Mus musculus Pde6d – Retinal rod rhodopsin-sensitive cGMP 3',5'-cyclic phosphodiesterase subunit delta

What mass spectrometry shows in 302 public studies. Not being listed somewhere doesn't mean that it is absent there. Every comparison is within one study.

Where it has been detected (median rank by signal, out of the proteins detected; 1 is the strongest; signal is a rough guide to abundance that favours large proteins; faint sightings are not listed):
- cone photoreceptors  rank 280 of 1100 (1 study)
- mini-oocytes  rank 870 of 6000 (1 study)
- round spermatids  rank 930 of 6100 (2 studies, 690 to 1200)
- pancreatic cancer organoids  rank 910 of 5100 (1 study)
- neural retina  rank 1000 of 6200 (2 studies, 680 to 1400)
- full-grown oocytes  rank 860 of 4200 (1 study)
- retina  rank 860 of 3100 (15 studies, middle half 660 to 1100)
- rod photoreceptors  rank 510 of 1100 (1 study)
- lens fiber cells  rank 800 of 2300 (1 study)
- spermatocytes  rank 1600 of 7000 (1 study)
- astrocytes  rank 1800 of 6800 (2 studies, 1700 to 1900)
- spinal cord  rank 1300 of 3500 (3 studies, 1200 to 2400)
- testis  rank 1700 of 5200 (9 studies, middle half 1400 to 2200)
- hematopoietic progenitor cells  rank 1900 of 6600 (1 study)
- cerebellum  rank 1900 of 6000 (7 studies, 1600 to 3700)
- nucleus accumbens  rank 1800 of 5400 (1 study)
- peritoneal macrophages  rank 2100 of 6800 (1 study)
- brainstem  rank 1500 of 3300 (1 study)
- Hoxb8-derived neutrophils  rank 1600 of 3900 (1 study)
- forearm bone  rank 2100 of 6400 (1 study)
- pancreatic islets  rank 2400 of 8400 (3 studies, 2000 to 4100)
- peripheral nerve  rank 1500 of 2900 (1 study)
- hypothalamus  rank 2100 of 6300 (6 studies, 1300 to 2400)
- neuroblastoma tumor  rank 2500 of 8200 (2 studies, 1800 to 3100)
- lung adenocarcinoma cells  rank 2000 of 5500 (1 study)
- midbrain  rank 2000 of 5100 (1 study)
- hippocampal neurons  rank 2400 of 7300 (2 studies, 2300 to 2400)
- large intestine  rank 2400 of 7300 (1 study)
- sciatic nerve  rank 2300 of 6400 (5 studies, 1300 to 3600)
- C2C12 cells  rank 2200 of 6100 (2 studies, 2000 to 2500)
- cultured microglia  rank 2400 of 7000 (1 study)
- BV-2 cells  rank 2600 of 8100 (1 study)
- small intestine epithelium  rank 2100 of 4900 (1 study)
- CD4+ T cells  rank 2400 of 6100 (3 studies, 2300 to 5100)
- cerebral cortex  rank 2500 of 6600 (9 studies, middle half 2000 to 3500)
- lung neutrophils  rank 2000 of 4200 (1 study)
- cardiomyocytes  rank 2400 of 5800 (2 studies, 1500 to 3300)
- brain  rank 2400 of 5900 (27 studies, middle half 1900 to 2900)
- primary neurons  rank 3100 of 9200 (1 study)
- glomeruli  rank 3200 of 9700 (1 study)
- C2C12 myotubes  rank 2000 of 3800 (3 studies, 1900 to 4100)
- hippocampus  rank 2300 of 5100 (22 studies, middle half 2100 to 2800)
- olfactory bulb  rank 2300 of 4800 (2 studies, 1400 to 3200)
- pelvis  rank 2600 of 6100 (1 study)
- embryonic cerebral cortex  rank 2600 of 6200 (2 studies, 2300 to 2900)
- ovary  rank 3000 of 7900 (1 study)
- cardiac outflow tract  rank 2600 of 6200 (1 study)
- Hoxb8 progenitor cells  rank 2300 of 4800 (1 study)
- heart  rank 2600 of 5700 (8 studies, middle half 2100 to 3500)
- immortalized macrophages  rank 2400 of 4900 (1 study)
- skeletal muscle  rank 2600 of 5600 (4 studies, 2000 to 3400)
- forebrain excitatory neurons  rank 2400 of 4700 (1 study)
- dorsal root ganglion  rank 3100 of 7900 (3 studies, 2100 to 3600)
- spleen  rank 3300 of 8200 (6 studies, 2600 to 4200)
- cortical neurons  rank 2700 of 5500 (5 studies, 2000 to 3500)
- embryonic fibroblasts  rank 3000 of 6700 (13 studies, middle half 2400 to 3400)
- MIN6 cells  rank 3300 of 8300 (1 study)
- neocortex  rank 2600 of 5100 (1 study)
- cortical cultures (Mus musculus with Human alphaherpesvirus 1)  rank 2400 of 4100 (1 study)
- tibialis anterior muscle  rank 2000 of 3000 (1 study)
- bone marrow  rank 3300 of 7600 (2 studies, 3000 to 3600)
- muscle stem cells  rank 2900 of 5900 (2 studies, 2600 to 3200)
- striatum  rank 2800 of 5100 (5 studies, 2600 to 3400)
- brain endothelial cells  rank 3300 of 7200 (1 study)
- blood progenitor cells  rank 3500 of 8300 (1 study)
- pericytes  rank 2800 of 5000 (1 study)
- aorta  rank 2700 of 4800 (1 study)
- gonadal adipose tissue  rank 3100 of 6400 (1 study)
- calvaria  rank 2600 of 4600 (1 study)
- BMA3.1A7 cells  rank 2900 of 5500 (1 study)
- thoracic aorta  rank 3500 of 7900 (1 study)
- Ba/F3 cells  rank 2800 of 4900 (1 study)
- lung  rank 3300 of 7000 (9 studies, middle half 2900 to 3900)
- RAW264.7 cells  rank 3000 of 5700 (2 studies, 2900 to 3100)
- calvarial osteoblasts  rank 2800 of 4800 (1 study)
- bone marrow-derived macrophages  rank 3200 of 6300 (4 studies, 2700 to 4300)
- cortical cultures  rank 2600 of 4200 (1 study)
- lung fibroblasts  rank 3400 of 7100 (1 study)
- MutuDC cells  rank 3300 of 6400 (1 study)
- right ventricle  rank 2800 of 4800 (2 studies, 2300 to 3300)
- NIH-3T3 cells  rank 3100 of 5800 (2 studies, 2600 to 3600)
- oocytes  rank 2600 of 3900 (3 studies, 1700 to 2700)
- Hepa 1-6 cells  rank 3600 of 7800 (1 study)
- visceral adipose tissue  rank 3900 of 8700 (1 study)
- late 2-cell embryo  rank 3000 of 5200 (2 studies, 2800 to 3200)
- small intestine  rank 3300 of 6000 (2 studies, 3000 to 3500)
- cancer-associated fibroblasts  rank 3100 of 5500 (1 study)
- MII oocytes  rank 3100 of 5200 (2 studies, 2900 to 3200)
- brown adipose tissue  rank 3300 of 6000 (5 studies, 2600 to 4500)
- left ventricle  rank 3000 of 4800 (3 studies, 2200 to 3200)
- pluripotent stem cells  rank 3600 of 7000 (1 study)
- cortex  rank 2800 of 4200 (3 studies, 1600 to 2800)
- intestine  rank 3900 of 8000 (1 study)
- microglia  rank 3400 of 6300 (5 studies, 2500 to 5200)
- stomach  rank 3800 of 7700 (3 studies, 2600 to 3800)
- tenocytes  rank 3400 of 6200 (1 study)
- spermatogonia  rank 3400 of 5900 (2 studies, 2500 to 4200)
- soleus muscle  rank 3100 of 5000 (3 studies, 2700 to 3500)
- adipose tissue  rank 3500 of 6500 (1 study)
- late 1-cell embryo  rank 3200 of 5200 (2 studies, 3100 to 3300)
- γδT17 cells  rank 3400 of 6100 (1 study)
- nucleus pulposus  rank 2900 of 4300 (1 study)
- embryonic stem cells  rank 3400 of 6100 (9 studies, middle half 2900 to 4200)
- corpus callosum  rank 3200 of 5100 (2 studies, 2700 to 3600)
- MEF cells  rank 3200 of 5100 (1 study)
- kidney glomerulus  rank 4200 of 8800 (1 study)
- bEnd.3 cells  rank 3300 of 5300 (2 studies, 3000 to 3600)
- blood myeloid cells  rank 3500 of 6000 (1 study)
- femur  rank 3600 of 6200 (1 study)
- primary myoblasts  rank 3500 of 6000 (1 study)
- spinal cord stem cell cultures  rank 4000 of 7700 (1 study)
- jejunum  rank 4000 of 7600 (2 studies, 2400 to 5700)
- subcutaneous adipose tissue  rank 4300 of 8700 (1 study)
- quadriceps muscle  rank 3100 of 4700 (2 studies, 2600 to 3700)
- hepatoma cells  rank 4300 of 8600 (1 study)
- immortalized bone marrow-derived macrophages  rank 3700 of 6300 (1 study)
- somites  rank 4100 of 7500 (1 study)
- peritoneal mast cells  rank 3200 of 4700 (1 study)
- AML cells  rank 3500 of 5600 (1 study)
- CD8+ T cells  rank 3900 of 6900 (6 studies, 2400 to 4600)
- LM3 cells  rank 3600 of 5800 (1 study)
- fibroblasts  rank 3900 of 6400 (2 studies, 2900 to 4800)
- colon  rank 4700 of 9400 (2 studies)
- kidney  rank 4000 of 6700 (7 studies, 3400 to 5300)
- posterior presomitic mesoderm  rank 4200 of 7400 (1 study)
- small cell lung cancer cells  rank 3700 of 5700 (1 study)
- Th2 cells  rank 4200 of 7200 (1 study)
- thymus  rank 4400 of 7900 (2 studies, 4200 to 4600)
- anterior presomitic mesoderm  rank 4300 of 7500 (1 study)
- J774A.1 cells  rank 3800 of 5900 (1 study)
- B16-F10 cells  rank 4300 of 7400 (1 study)
- mast cells  rank 4100 of 6600 (1 study)
- subcutaneous white adipose tissue  rank 3900 of 6100 (3 studies, 3100 to 4200)
- B16 cells  rank 3800 of 5600 (1 study)
- lung tumor  rank 3800 of 5500 (1 study)
- B cells  rank 4000 of 6000 (1 study)
- splenic red pulp macrophages  rank 4200 of 6400 (1 study)
- bone marrow inflammatory monocytes  rank 4300 of 6700 (1 study)
- forebrain  rank 4600 of 7600 (1 study)
- Th17 cells  rank 4100 of 6000 (1 study)
- paw skin  rank 4500 of 6900 (2 studies, 4100 to 4900)
- IMG microglial cells  rank 4800 of 7700 (2 studies, 4700 to 4900)
- liver  rank 4700 of 7200 (9 studies, middle half 2600 to 5000)
- podocytes  rank 4900 of 7400 (1 study)
- lymph node T cells  rank 4900 of 7000 (1 study)
- pancreatic cancer cells  rank 4900 of 7100 (1 study)
- T cells  rank 5000 of 7400 (1 study)
- gonadal white adipocytes  rank 5200 of 7600 (1 study)
- thalamus  rank 5600 of 8800 (1 study)
- spinal cord macrophages  rank 5800 of 8400 (1 study)

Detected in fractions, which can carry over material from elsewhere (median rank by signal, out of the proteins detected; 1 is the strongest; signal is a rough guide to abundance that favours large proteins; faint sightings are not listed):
- retina photoreceptor segments, photoreceptor segments  rank 560 of 3000 (1 study)
- retina outer nuclear layer, outer nuclear layer  rank 730 of 3200 (1 study)
- mesothelial cells, cytosol  rank 860 of 4200 (1 study)
- cortical neuron neurites, neurites  rank 910 of 4500 (1 study)
- brain microvessels, microvascular fragments  rank 1700 of 9100 (1 study)
- C2C12 cells, cytoplasm  rank 1700 of 6900 (1 study)
- cortical neuron soma, soma  rank 1600 of 5800 (1 study)
- hippocampus, cytosol  rank 2000 of 7800 (1 study)
- bone marrow, cytoplasm  rank 2000 of 7300 (1 study)
- cerebral cortex, cytosol  rank 2100 of 8200 (1 study)

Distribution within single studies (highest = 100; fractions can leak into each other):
- brain 100, heart 64, skeletal muscle 61, large intestine 60, down to liver 21
- dorsal spinal cord 100, sciatic nerve 84, dorsal root ganglion 61, paw skin 33
- fractions of neural stem cells: cytosol 100, whole 64, nucleus 19

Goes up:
- FOXO inhibitor vs none, both under mTOR inhibitor for 5 days, in single pre-implantation mouse embryos: 2x (n=4)
- FOXK1 overexpression vs empty vector, non-stimulated, in primary CD4+ T cells from mice transduced with a Foxk1 vector vs primary CD4+ T cells from mice transduced with an empty vector: 1.6x (n=4)
- FOXK1 overexpression vs empty vector, both activated with CD3/CD28 for 24 h, in primary CD4+ T cells from mice transduced with a Foxk1 vector vs primary CD4+ T cells from mice transduced with an empty vector: 1.7x (n=4)
- Dot1l knockout vs wild type, in mouse CD8 T cells activated and expanded in culture for 8 days: 2x (n=4)
- day 4 neutrophils vs day 0 progenitors, control cells, in neutrophils differentiated from mouse Hoxb8 cells for 4 days vs mouse Hoxb8 cell-derived progenitors, before differentiation: 2x (n=3)
- hepatocyte-specific Atg7 knockout vs control, in cytoplasmic fraction of livers from 3-month-old C57BL/6 mice: 3.2x
- hepatocyte Atg7 knockout with p62 S351A vs control, in cytoplasmic fraction of livers from 3-month-old C57BL/6 mice: 2.2x

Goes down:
- smooth muscle Srf knockout vs Cre-negative control, in whole aorta of Srf-floxed mice treated with tamoxifen: 1.7x (n=6)
- anti-CD40 + IL-4 (40 h) vs naive, in B cells purified from lymph nodes of adult C57BL/6 mice: 1.6x (n=3)
- anti-IgM + IL-4 (40 h) vs naive, in B cells purified from lymph nodes of adult C57BL/6 mice: 2x (n=3)
- Ant2 knockout vs wild type, in CD8 T cells from spleen of mice: quantified only in Wild type (n=5)
- CYLD-deficient vs wild-type, day 4 of reprogramming, in mouse embryonic fibroblasts and early iPSC colonies during reprogramming with Yamanaka factors: quantified only in WT day 4 (n=3)
- Elp3 knockout vs control, both with 50 nM rapamycin, in mouse EPP2 pancreatic cancer cells with doxycycline-induced Cas9: 1.7x (n=5)
- LPS (6 h) vs untreated, in immortalized mouse macrophages (wild type): 2.1x (n=3)
- LPS (24 h) vs untreated, in immortalized mouse macrophages (wild type): 3.2x (n=3)
- LPS (6 h) vs untreated, in MARCKS knockout cells, in immortalized mouse macrophages with CRISPR MARCKS knockout: 3.9x (n=3)
- LPS (24 h) vs untreated, in MARCKS knockout cells, in immortalized mouse macrophages with CRISPR MARCKS knockout: 3.6x (n=3)
- osmotic stress (sucrose 450 mosm/L, 24 h) vs control medium, both mock transfected, in mouse embryonic fibroblast (MEF) cells: 2.4x (n=5)
- osmotic stress (sucrose 450 mosm/L, 24 h) vs control medium, both Bpgm knockdown, in mouse embryonic fibroblast (MEF) cells: 2.1x (n=5)
- postnatal day 5 vs day 2, in oocytes isolated from mouse ovaries: 2.4x (n=6)
- postnatal day 10 vs day 5, in oocytes isolated from mouse ovaries: 2.5x (n=6)
- AdipoR1 knockout vs wild type, in neural retina of mice: 1.6x (n=6)
- rd10 retinal degeneration vs wild type, both dark-reared, in retina of dark-reared C57BL/6J mice at about postnatal day 37: 1.7x (n=4)
- zygotene vs leptotene spermatocytes, in sorted male germ cells from mouse testis: 1.6x (n=3)
- hypoxia vs normoxia, wild type, in murine T cells: 2.4x (n=4)
- NHWD870 (4 mg/kg, 3 weeks) vs untreated, in testis of six-week-old male C57 mice: 1.4x (n=3)
- Stra8-Cre Rnu11 (U11 snRNA) knockout vs control, in testes of postnatal day 14 mice: 1.7x (n=3)
- Stat3 S727 mutant vs wild type, in in vitro differentiated Th17 T cells from mouse: 4.2x (n=4)

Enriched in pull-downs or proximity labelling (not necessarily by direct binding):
- HA-IKZF1 wild-type pull-down vs control cells pull-down, in anti-HA pull-downs from mouse B3 pre-B cells: quantified only in IKZF1 wild type (n=3)

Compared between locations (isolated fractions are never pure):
- dorsal spinal cord vs dorsal root ganglia, in Mus musculus: 1.6x higher (n=6)
- kidney vs liver, ZT4, in Mus musculus nuclear extract: 2.9x higher (n=3)
- kidney vs liver, ZT7, in Mus musculus nuclear extract: 2.2x higher (n=3)
- lung vs liver, ZT7, in Mus musculus nuclear extract: 2.9x higher (n=3)
- nucleus vs whole cell input, in mouse neural stem cells: 3.1x lower (n=4)
- nucleus vs cytosol, in mouse neural stem cells: 5.1x lower (n=4)
- outer nuclear layer vs photoreceptor segments, in control mice, in Mus musculus: 1.5x lower (n=6)